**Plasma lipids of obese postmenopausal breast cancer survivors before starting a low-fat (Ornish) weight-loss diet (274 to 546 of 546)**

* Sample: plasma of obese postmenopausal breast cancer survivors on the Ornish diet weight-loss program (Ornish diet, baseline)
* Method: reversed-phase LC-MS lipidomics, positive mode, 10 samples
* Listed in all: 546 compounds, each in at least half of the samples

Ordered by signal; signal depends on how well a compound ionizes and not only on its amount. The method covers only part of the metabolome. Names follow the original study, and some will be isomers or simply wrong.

name	found in
PC 38:4	10/10
PC 29:0	10/10
DG 32:0	10/10
PE 34:3	10/10
PC 35:0	10/10
DG 32:2	10/10
TG 46:0	10/10
PC P-34:2	10/10
LPC 24:0	10/10
CE 22:5	10/10
DG 38:4	10/10
PE 21:4	10/10
LPE 22:5	10/10
TG 57:7	10/10
SM 44:1	10/10
TG 57:6	10/10
PA 34:0	10/10
TG 57:3	10/10
TG 55:8	10/10
PC 40:2	10/10
PC 21:0	10/10
DG 40:7	10/10
PS 35:1	10/10
TG 60:7	10/10
PC 39:7	10/10
TG 60:3	10/10
PC 32:0	10/10
PC 32:4	10/10
PE P-36:1	10/10
PC 42:2	10/10
TG 58:12	10/10
TG 55:1	10/10
PC 30:2	10/10
DG 34:0	10/10
PE 34:0	10/10
PS 36:4	10/10
TG 60:4	10/10
TG 53:7	10/10
PE 35:2	10/10
PC P-36:4	10/10
TG 57:2	10/10
TG 60:6	10/10
PC 41:6	10/10
PC 19:1	10/10
TG 58:1	10/10
TG 57:5	10/10
TG 60:13	10/10
PC 42:4	10/10
SM 35:0	10/10
TG 57:8	10/10
PE P-38:2	10/10
LPC 22:0	10/10
LPE 20:3	10/10
PC P-37:1	10/10
PE 40:8	10/10
PE 37:4	10/10
SM 30:0	10/10
TG 62:13	10/10
TG 59:3	10/10
LPC P-20:0	10/10
TG 59:4	10/10
TG 57:4	10/10
PC 42:3	10/10
CE 17:1	10/10
PC 28:1	10/10
PC P-42:4	10/10
TG 62:12	10/10
PC 39:8	10/10
TG 60:5	10/10
DG 34:4	10/10
PC 41:1	10/10
PE P-40:3	10/10
DG 33:4	10/10
CE 22:4	10/10
DG 40:8	10/10
PC 44:4	10/10
SM 28:1	10/10
DG 38:2	10/10
DG 30:0	10/10
PE 35:1	10/10
PC 40:1	10/10
PC 41:5	10/10
TG 56:11	10/10
TG 60:2	10/10
PE 38:2	10/10
PE 38:7	10/10
LPC 26:0	10/10
SM 43:0	10/10
TG 62:11	10/10
DG 40:5	10/10
PC 17:0	10/10
TG 59:2	10/10
PC P-38:4	10/10
PE P-42:5	10/10
PE P-42:4	10/10
DG 38:3	10/10
DG 38:7	10/10
TG 52:3	10/10
TG 57:9	10/10
PC 26:0	10/10
PC P-40:4	10/10
LPE 22:4	10/10
PC 34:2	10/10
PE P-20:0	10/10
DG 40:6	10/10
PC P-40:3	10/10
PC 42:11	10/10
PE 42:7	10/10
PE 21:3	10/10
PC 33:4	10/10
PE 19:2	10/10
PC P-33:1	10/10
PC 21:3	10/10
TG 62:10	10/10
TG 56:0	10/10
PS 36:2	10/10
PS 36:3	10/10
TG 57:1	10/10
DG 35:2	10/10
PE P-38:1	10/10
PC 44:5	10/10
DG 42:6	10/10
DG 33:3	10/10
SM 39:4	10/10
TG 59:5	10/10
TG 59:7	10/10
PE 40:1	10/10
LPE 16:1	10/10
LPC 24:1	10/10
PS 34:1	10/10
DG 35:1	10/10
TG 55:9	10/10
LPE 20:5	10/10
DG 30:1	10/10
PC 39:2	10/10
DG 33:2	10/10
DG 38:1	10/10
PC 40:0	10/10
PC 20:2	10/10
PC 41:4	10/10
PE 32:1	10/10
DG 36:0	10/10
PC 44:11	10/10
PE P-34:3	10/10
TG 62:5	10/10
TG 62:14	10/10
DG 32:3	10/10
PC P-42:5	10/10
PE P-42:6	10/10
MG 18:2	10/10
PA 22:0	10/10
PC 42:1	10/10
LPC 23:0	10/10
LPE 18:3	10/10
PC 23:4	10/10
SM 31:0	10/10
TG 55:0	10/10
DG 35:3	10/10
PC 44:12	10/10
LPC 26:1	10/10
PC 36:3	10/10
DG 33:1	10/10
TG 62:9	10/10
PC 44:2	10/10
TG 60:1	10/10
PC 23:5	10/10
PE 35:0	10/10
PC 17:1	10/10
TG 59:6	10/10
PC 38:0	10/10
DG 26:1	10/10
TG 57:10	10/10
LPC 22:1	10/10
TG 61:4	10/10
DG 42:10	10/10
SM 29:1	10/10
PC 41:2	10/10
PE P-18:0	10/10
PE 19:1	10/10
PE P-40:1	10/10
LPE 20:1	10/10
PC 31:4	10/10
PE P-34:0	10/10
TG 62:8	10/10
LPE 17:0	10/10
DG 36:6	10/10
PE 33:2	10/10
MG 18:0	10/10
MG 18:1	10/10
PE P-32:1	10/10
TG 62:4	10/10
TG 62:6	10/10
PE P-32:0	10/10
DG 30:2	9/10
TG 62:7	10/10
DG 25:2	10/10
PC 47:4	10/10
PE 32:2 or PC 29:2	10/10
DG 28:2	10/10
DG 37:2	10/10
PE 40:3	10/10
PC 44:1	10/10
TG 59:1	10/10
TG 59:10	10/10
TG 61:5	10/10
CerP 42:2	10/10
SM 28:0	10/10
TG 61:3	10/10
PC 22:2	10/10
PC 44:8	10/10
PE 36:0	10/10
PE 33:1	10/10
TG 58:0	10/10
TG 62:3	10/10
TG 61:2	10/10
TG 64:7	10/10
PE 35:4	10/10
PS 38:4	10/10
TG 62:2	10/10
DG 33:0	10/10
PC 44:7	10/10
PC P-44:2	10/10
PC 31:6	10/10
TG 64:6	10/10
PC 43:3	10/10
DG 34:5	10/10
PS 34:2	10/10
DG 40:3	10/10
DG 37:3	10/10
SM 45:1	10/10
DG 28:0	10/10
TG 57:0	10/10
PC 37:0	10/10
PC 36:8	10/10
LPC 24:4	10/10
DG 42:8	10/10
LPE 22:0	10/10
PC 16:0	10/10
PE P-36:0	10/10
PE 23:4	10/10
PS 40:4	10/10
DG 31:0	10/10
DG 42:9	10/10
DG 38:0	9/10
DG 35:4	9/10
DG 30:3	10/10
DG 31:1	9/10
DG 40:4	10/10
DG 37:4	8/10
PS 38:3	10/10
PS 35:2	10/10
PC 21:1	10/10
PS 40:6	9/10
PS 38:5	10/10
TG 62:15	9/10
TG 59:12	9/10
PE P-33:1	10/10
DG 40:9	9/10
PC 20:3	10/10
DG 29:0	7/10
DG 28:1	7/10
DG 30:4	8/10
TG 64:3	10/10
TG 62:1	10/10
TG 64:16	8/10
DG 26:2	10/10
TG 54:4	10/10
DG 28:3	7/10
PC 30:4	9/10
DG 31:2	7/10
DG 26:0	6/10
DG 29:2	6/10
DG 24:0	6/10